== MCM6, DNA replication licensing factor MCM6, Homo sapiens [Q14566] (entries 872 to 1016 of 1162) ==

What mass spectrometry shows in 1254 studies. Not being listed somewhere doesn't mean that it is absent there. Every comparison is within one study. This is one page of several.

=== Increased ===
hepatocellular carcinoma tumor vs adjacent non-tumor tissue, in liver tissue from patients with hepatocellular carcinoma: 7.6x (n=124)
hepatocellular carcinoma tumor vs matched adjacent non-tumor tissue, in liver tissue of hepatocellular carcinoma patients: 6.1x (n=8)
lymphocyte-rich hepatocellular carcinoma vs adjacent normal tissue, in formalin-fixed paraffin-embedded liver tissue from patients with hepatocellular carcinoma: 1.7x (n=13)
lung tumor vs normal tumor-adjacent tissue, in lung tissue of non-small cell lung cancer patients: 3x (n=25)
squamous cell carcinoma vs adenocarcinoma, in early-stage non-small cell lung cancer tumours: 1.6x (n=32)
large cell carcinoma vs adenocarcinoma, in early-stage non-small cell lung cancer tumours: 1.8x (n=22)
large cell neuroendocrine carcinoma vs adenocarcinoma, in early-stage non-small cell lung cancer tumours: 2.6x (n=10)
squamous cell carcinoma vs adenocarcinoma, in primary non-small cell lung tumours from patients: 2.5x (n=24)
classical Hodgkin lymphoma cells vs germinal centre B cells, in laser-microdissected cells from FFPE lymph node tissue of a patient with composite lymphoma: 2.1x (n=4, technical repeats)
classical Hodgkin lymphoma cells vs small lymphocytic lymphoma cells, in laser-microdissected cells from FFPE lymph node tissue of a patient with composite lymphoma: 2.7x (n=4, technical repeats)
actinomycin D (18 h) vs untreated, in human MDA-MB-231 breast cancer cells: 1.8x (n=5)
IGF1 supplementation vs none, day 8 of differentiation, in primary human myotubes differentiated in culture from skeletal muscle myoblasts in serum-free medium: 1.8x (n=4)
fragile X syndrome vs control, in neurons differentiated from human pluripotent stem cells: 1.9x (n=4)
signet ring carcinoma cells vs non-cancerous epithelial cells, in laser-microdissected cells from formalin-fixed prostate tissue of a patient with signet ring cell carcinoma: 9.6x (n=3)
STAU1 knockdown vs control, in human RD embryonal rhabdomyosarcoma cells: 1.8x (n=3)
12 h after enzymatic dissociation vs undissociated monolayer, in human induced pluripotent stem cell-derived retinal pigment epithelium monolayers: 1.4x (n=3)
48 h after enzymatic dissociation vs undissociated monolayer, in human induced pluripotent stem cell-derived retinal pigment epithelium monolayers: 3.8x (n=3)
palbociclib alone (enlarged) vs palbociclib plus Torin1 for 6 days, in human RPE1 cells arrested in G1 with palbociclib: 2.7x (n=3)
enlarged cells vs contact-inhibited cells, both in palbociclib for 6 days, in human RPE1 cells arrested in G1 with palbociclib: 4x (n=3)
2 days after wounding vs 1 day after wounding, in full-thickness skin biopsies from leg wounds of healthy older adults: 1.6x (n=14)
7 days after wounding vs 1 day after wounding, in full-thickness skin biopsies from leg wounds of healthy older adults: 1.7x (n=14)
MVA infection (12 h) vs mock-infected (12 h), in PMA-differentiated human THP-1 macrophages: 1.3x (n=2)
MVA infection with cytosine arabinoside (12 h) vs mock-infected (12 h), in PMA-differentiated human THP-1 macrophages: 1.3x (n=2)
fucoidan (50 µg/ml) vs no fucoidan, both M1-like polarized, in PMA-differentiated human THP-1 macrophages: 1.5x (n=3)
type B3 thymoma vs type A thymoma, in human thymus tissue: 4.9x (n=5)

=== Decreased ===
6 Gy irradiation (48 h) vs untreated, in PBRM1 knockout cells, in human 1BR3-hTERT immortalized fibroblasts: 3.3x (n=2)
6-thioguanine vs untreated, in parental cells, in human A375 melanoma cells: 2x (n=3, technical repeats)
vemurafenib (24 h) vs untreated, in human A375 melanoma cells: 1.7x (n=3)
actinomycin D + nutlin-3a vs untreated, in human A549 lung carcinoma cells (lysate): 2.5x (n=3)
bleomycin (60 ug/mL, 72 h) vs DMSO control, in human A549 lung adenocarcinoma cells: 7x (n=5)
dexamethasone (1 µM, 48 h) vs untreated, in human A549 lung adenocarcinoma cells: 1.7x (n=4)
cisplatin vs dimethylformamide vehicle, in human A549 lung carcinoma cells: 2.9x (n=5)
4 Gy ionizing radiation vs unirradiated, both PRDX6 knockdown, in human A549 lung carcinoma cells: 1.9x (n=3)
doxycycline-induced EWSR1-FLI1 knockdown vs untreated, in human A673 Ewing sarcoma cells with doxycycline-inducible EWSR1-FLI1 shRNA: 1.8x (n=3)
LPS (24 h) vs untreated, in differentiated polarized monolayers of human ARPE-19 cells: 1.4x (n=3)
osteogenic induction for 14 days vs growth medium (day 0), mock control cells, in human ASC/TERT1 adipose-derived mesenchymal stem cells carrying an empty vector: 1.9x (n=3)
osteogenic induction for 14 days vs growth medium (day 0), control shRNA cells, in human ASC/TERT1 adipose-derived mesenchymal stem cells carrying a control shRNA vector: 1.7x (n=3)
20 µM E2 vs untreated, in human BT474 breast cancer cells: 1.8x (n=4)
INCB054329 vs vehicle in DSP-corrected organoids, in human pluripotent stem cell-derived cardiac organoids (DM-matured) with corrected DSP gene: 1.6x (n=4)
tazemetostat vs DMSO, wild-type HIV-1 infection, in human CD4+ T cells infected in vitro with wild-type HIV-1: 1.5x (n=6)
day 25 vs day 0 of differentiation, in human cerebral organoids derived from stem cells: 1.5x (n=4)
day 43 vs day 0 of differentiation, in human cerebral organoids derived from stem cells: 1.7x (n=4)
day 70 vs day 0 of differentiation, in human cerebral organoids derived from stem cells: 2.3x (n=4)
day 120 vs day 0 of differentiation, in human cerebral organoids derived from stem cells: 2.2x (n=4)
doxycycline-induced EWSR1-ERG knockdown vs untreated, in human CHLA-25 Ewing sarcoma cells with doxycycline-inducible EWSR1-ERG shRNA: 1.6x (n=3)
1% O2 for 24 h then 24 h normoxia vs healthy normoxia, in choroid plexus organoids grown from a human stem cell line: 2.9x (n=9)
differentiated cells vs stem cells, in differentiated epithelial cells of human colon organoids grown in vitro vs stem cells of human colon organoids grown in vitro: 1.7x (n=3)
neurons vs neural progenitor cells, in cortical neurons differentiated from human induced pluripotent stem cells vs neural progenitor cells differentiated from human induced pluripotent stem cells: 2.6x (n=6)
cortical organoids (IDMA medium) vs undifferentiated iPSCs, in 10-week cortical organoids differentiated from human induced pluripotent stem cells vs human induced pluripotent stem cells (UCLiOO017-A-1 line): 18x (n=3)
cortical organoids (BrainPhys medium) vs undifferentiated iPSCs, in 10-week cortical organoids differentiated from human induced pluripotent stem cells vs human induced pluripotent stem cells (UCLiOO017-A-1 line): 24x (n=3)
everolimus vs DMSO, in CT5-3hTERT cancer-associated fibroblast spheroids: 2.1x (n=3)
luminespib vs DMSO, in CT5-3hTERT cancer-associated fibroblast spheroids: 1.7x (n=3)
omipalisib vs DMSO, in CT5-3hTERT cancer-associated fibroblast spheroids: 2x (n=3)
STM METTL3 inhibitor vs DMSO, in cultured human cells: 1.3x (n=4)
conversion into adipocyte-like cells vs non-converted fibroblasts, in normal human dermal fibroblasts cultured in vitro: 4.2x (n=6)
14 days of differentiation (PBS) vs undifferentiated, in human neural stem cells differentiated in culture for 14 days vs human neural stem cells in culture: 1.9x (n=3)
30 days of differentiation vs undifferentiated stem cells, in human neocortex-derived neuroepithelial stem cell cultures: 14x (n=3)
60 days of differentiation vs undifferentiated stem cells, in human neocortex-derived neuroepithelial stem cell cultures: 57x (n=3)
90 days of differentiation vs undifferentiated stem cells, in human neocortex-derived neuroepithelial stem cell cultures: 100x (n=3)
120 days of differentiation vs undifferentiated stem cells, in human neocortex-derived neuroepithelial stem cell cultures: 26x (n=2)
3D bioreactor vs 2D plate culture, exomeres, in conditioned medium of human DiFi colorectal cancer cells: quantified only in Exomere 2D (n=3)
3D bioreactor vs 2D plate culture, supermeres, in conditioned medium of human DiFi colorectal cancer cells: quantified only in Supermere 2D (n=3)
embryoid body differentiation vs undifferentiated stem cells, in embryoid bodies differentiated from human HS980 embryonic stem cells vs human HS980 embryonic stem cells: 1.4x (n=3)
orthochromatic stage vs polychromatophilic stage, in FACS-sorted erythroid cells from in vitro differentiation of human CD34+ hematopoietic stem and progenitor cells: 1.5x (n=4)
doxycycline-induced EWSR1-FLI1 knockdown vs untreated, in human EW-22 Ewing sarcoma cells with doxycycline-inducible EWSR1-FLI1 shRNA: 2.2x (n=3)
doxycycline-induced EWSR1-ERG knockdown vs untreated, in human EW-3 Ewing sarcoma cells with doxycycline-inducible EWSR1-ERG shRNA: 1.7x (n=3)
YRDC knockdown vs control knockdown, both in high threonine medium, in human GSC456 glioblastoma stem cells: 1.3x (n=4)
hydrocortisone (2.75 µM, 48 h) vs vehicle, in human H1944 lung adenocarcinoma cells grown after hormone deprivation: 1.8x (n=3)
gefitinib-resistant HCC827/GR vs parental HCC827, in human HCC827 lung adenocarcinoma cells: 6.3x (n=3)
CSC-enriched spheroids in serum-free 3D culture vs adherent parental cells in serum-containing medium, in human HCT116 colorectal cancer cells: 1.7x (n=3)
COX6B1 knockout vs wild type, in human HEK293 cells: 1.5x (n=3)
ATP5F1B knockout vs wild type, in human HEK293 cells: 1.5x (n=3)
day 12 of hepatogenic differentiation vs day 0 undifferentiated, in human induced pluripotent stem cells undergoing hepatogenic differentiation: 11x (n=4)
day 12 of HC3X differentiation vs day 0 undifferentiated, in human induced pluripotent stem cells undergoing hepatogenic differentiation: 9.3x (n=4)
day 20 of HC3X differentiation vs day 0 undifferentiated, in human induced pluripotent stem cells undergoing hepatogenic differentiation: 14x (n=4)
simvastatin (25 µM, 48 h) vs vehicle control, in human HepG2 cells: 2.9x (n=3, technical repeats)
testosterone, follistatin and myokine cocktail combined vs untreated, in human embryonic stem cell-derived skeletal muscle myotubes (GENEA016 line) differentiated in culture: 1.9x (n=3)
miR-940 overexpression vs control pre-miR transfection, in human HT-1080 fibrosarcoma cells: 1.7x (n=4)
PHD2 and GSTP1 double knockout vs control, in human HT29 colorectal cancer cells: 2.7x (n=3)
ionizing radiation-induced senescence vs proliferating cells, in human hTERT RPE-1 retinal pigment epithelial cells: 12x (n=4)
poliovirus (4 h) vs mock, in polysomes isolated from human Huh7 cells: 3x (n=3)
replicative senescent vs proliferative, in NP-40-insoluble fraction of human IMR90 lung fibroblasts: 2.4x (n=4)
replicative senescent vs proliferative, both ATP-supplemented, in NP-40-insoluble fraction of human IMR90 lung fibroblasts: 2.4x (n=4)
replicative senescent vs proliferative, in NP-40-soluble fraction of human IMR90 lung fibroblasts: 2.8x (n=4)
replicative senescent vs proliferative, both ATP-supplemented, in NP-40-soluble fraction of human IMR90 lung fibroblasts: 2.8x (n=4)
replicative senescent vs proliferative, in total lysate of human IMR90 lung fibroblasts: 2.6x (n=4)
Inflachromene (5 days) vs untreated, in proliferative early-passage human IMR90 lung fibroblasts: 18x (n=3)
serum starvation (0.01% FBS, 1 day) vs complete medium, in proliferative early-passage human IMR90 lung fibroblasts: 4.2x (n=3)
replicative senescence vs proliferative cells, in human IMR90 lung fibroblasts: 1.9x (n=4)
replicative senescence vs proliferative, in human IMR90 lung fibroblasts: 1.6x (n=4)
replicative senescence vs proliferative, both treated with 8 uM Bortezomib for 4 h, in human IMR90 lung fibroblasts: 1.6x (n=4)
induced hepatocytes vs iPSCs, both control, in induced hepatocytes differentiated from human iPSCs in culture vs human induced pluripotent stem cells: 12x (n=5)
Ngn2-induced neurons (18 days) vs hiPSCs, in human hiPSC-derived Ngn2-induced neurons vs human hiPSCs: 4.5x (n=2)
day 4 vs day 0 of neuronal differentiation, in H9 human embryonic stem cells differentiating into induced neurons by NGN2 induction: 1.4x (n=2)
day 6 vs day 0 of neuronal differentiation, in H9 human embryonic stem cells differentiating into induced neurons by NGN2 induction: 1.4x (n=2)
day 8 vs day 0 of neuronal differentiation, in H9 human embryonic stem cells differentiating into induced neurons by NGN2 induction: 1.7x (n=2)
day 10 vs day 0 of neuronal differentiation, in H9 human embryonic stem cells differentiating into induced neurons by NGN2 induction: 1.7x (n=2)
day 12 vs day 0 of neuronal differentiation, in H9 human embryonic stem cells differentiating into induced neurons by NGN2 induction: 1.9x (n=2)
9 days of differentiation vs undifferentiated iPSCs, in human iPSC-derived NGN2-induced glial-free excitatory neurons (igNeurons) differentiated from iPSCs: 8x (n=3)
day 40 neurons vs undifferentiated iPSCs, in human iPSC-derived NGN2-induced glial-free excitatory neurons (igNeurons) differentiated from iPSCs: 3.8x (n=3)
day 7 of neuronal induction vs undifferentiated iPSCs, in human iPSC-derived cells carrying doxycycline-inducible NGN2, cultured feeder-free: 13x (n=3)
day 14 of neuronal induction vs undifferentiated iPSCs, in human iPSC-derived cells carrying doxycycline-inducible NGN2, cultured feeder-free: 4.6x (n=3)
day 60 vs day 5 of maturation, wild type, in human iPSC-derived cardiomyocytes: 4.1x (n=3)
day 60 vs day 5 of maturation, cTnC D65A mutant, in human iPSC-derived cardiomyocytes: 4.9x (n=3)
iPSC-derived endothelial cells (day 21) vs undifferentiated iPSCs, in human iPSC-derived endothelial cells vs human induced pluripotent stem cells: 31x (n=3)
day 17 of differentiation vs day 0, in human induced pluripotent stem cells differentiated into keratinocytes in culture: 4.7x (n=5)
day 7 of neuronal differentiation vs undifferentiated iPSCs, in human KOLF2.1J iPSCs differentiated into neurons in culture: 8.4x (n=5)
day 10 of neuronal differentiation vs undifferentiated iPSCs, in human KOLF2.1J iPSCs differentiated into neurons in culture: 22x (n=5)
day 14 of neuronal differentiation vs undifferentiated iPSCs, in human KOLF2.1J iPSCs differentiated into neurons in culture: 26x (n=5)
day 21 of neuronal differentiation vs undifferentiated iPSCs, in human KOLF2.1J iPSCs differentiated into neurons in culture: 17x (n=5)
day 28 of neuronal differentiation vs undifferentiated iPSCs, in human KOLF2.1J iPSCs differentiated into neurons in culture: 16x (n=5)
day 3 vs day 0 of doxycycline-induced NGN3 differentiation, in human NGN3-inducible iPSC-derived neurons (NGN3m line) differentiated in culture: 1.5x (n=3)
day 5 vs day 0 of doxycycline-induced NGN3 differentiation, in human NGN3-inducible iPSC-derived neurons (NGN3m line) differentiated in culture: 4.1x (n=3)
day 5 vs day 3 of doxycycline-induced NGN3 differentiation, in human NGN3-inducible iPSC-derived neurons (NGN3m line) differentiated in culture: 2.6x (n=3)
day 4 of differentiation vs day 0 iPSCs, in human Ff-I01 iPSCs differentiated into hepatocyte-like cells in 2D culture: 2.6x (n=2)
day 7 of differentiation vs day 0 iPSCs, in human Ff-I01 iPSCs differentiated into hepatocyte-like cells in 2D culture: 3.3x (n=3)
day 9 of differentiation vs day 0 iPSCs, in human Ff-I01 iPSCs differentiated into hepatocyte-like cells in 2D culture: 3.6x (n=3)
day 11 of differentiation vs day 0 iPSCs, in human Ff-I01 iPSCs differentiated into hepatocyte-like cells in 2D culture: 5.4x (n=3); this study has 3 more such comparisons
basal-out suspension culture vs Matrigel culture, both in differentiation medium for 6 days, in human jejunal enteroids derived from adult stem cells: 2.3x (n=4)
apical-out suspension culture vs Matrigel culture, both in differentiation medium for 6 days, in human jejunal enteroids derived from adult stem cells: 13x (n=4)
MYLIP knockdown vs non-targeting control, in lysosomes isolated by Lyso-IP from human K562 CRISPRi cells (total lysosomal extract): 1.7x (n=3)
ATP6V1E1 knockdown vs non-targeting control, in lysosomes isolated by Lyso-IP from human K562 CRISPRi cells (total lysosomal extract): 2.6x (n=3)
50 µM forskolin (24 h) vs ethanol solvent control, in human KGN granulosa tumor cells: 1.8x (n=3)
differentiation day 1 (24 h) vs proliferating myoblasts (day -1), in immortalized human KM155C25 skeletal muscle satellite cells: 1.4x (n=3)
differentiation day 2 (48 h) vs proliferating myoblasts (day -1), in immortalized human KM155C25 skeletal muscle satellite cells: 2x (n=3)
differentiation day 3 (72 h) vs proliferating myoblasts (day -1), in immortalized human KM155C25 skeletal muscle satellite cells: 2.4x (n=3)
differentiation day 4 (96 h) vs proliferating myoblasts (day -1), in immortalized human KM155C25 skeletal muscle satellite cells: 2.6x (n=3)
10 nM R1881 vs ethanol vehicle, in human LNCaP cells grown in charcoal-stripped serum medium: 3.9x (n=3)
day 15 of differentiation vs day 0, wild type, in human LUHMES cells differentiated towards neurons in culture: 5.4x (n=3)
M1 macrophages vs monocytes, in monocyte-derived myeloid cells from healthy human blood donors vs monocytes from healthy human blood donors: 4x (n=3)
M2 macrophages vs monocytes, in monocyte-derived myeloid cells from healthy human blood donors vs monocytes from healthy human blood donors: 5.6x (n=3)
TGF-β1 (10 days) vs untreated, in human MCF10A cells: 1.5x (n=2)
STARD7 shRNA knockdown vs control shRNA, in human MCF7 breast cancer cells: 1.8x (n=3)
PLXNB2 siRNA knockdown vs control siRNA, both as clusters, in human MDA-MB-231 breast cancer cells: 1.7x (n=3)
CD44 siRNA knockdown vs control, in human MDA-MB-231 breast cancer cells: 1.6x (n=3)
palbociclib (7 days) vs DMSO, in serum-containing medium, in human MDA-MB-231 breast cancer cells: 2x (n=2)
palbociclib (7 days) vs DMSO, serum-free medium for the last 24 h, in human MDA-MB-231 breast cancer cells: 1.8x (n=3)
CPYPP (10 µM, 24 h) vs untreated, in human MDA-MB-435 cells: 1.7x (n=2)
day 2 vs day 0 of adipogenic induction, no inhibitor, in human mesenchymal stem cells during induced adipogenic differentiation: 2.1x (n=3)
doxycycline-induced EWSR1-FLI1 knockdown vs untreated, in human MHH-ES-1 Ewing sarcoma cells with doxycycline-inducible EWSR1-FLI1 shRNA: 2.6x (n=3)
palbociclib (24 h) vs DMSO, in human MM.1S multiple myeloma cells: 1.4x (n=2)
PMA vs untreated, in human MO3.13 oligodendroglial cell line: 1.5x (n=3)
crenolanib plus HPI-1 combination vs DMSO control, in human MOLM-14 acute myeloid leukemia cells: 1.4x (n=3)
differentiation time point 10 vs time point 1, in human iPSC-derived patterned motor neurons: 2.3x (n=2)
day 10 vs day 1 of differentiation, without IGF1, in primary human myotubes differentiated in culture from skeletal muscle myoblasts in serum-free medium: 3.5x (n=4)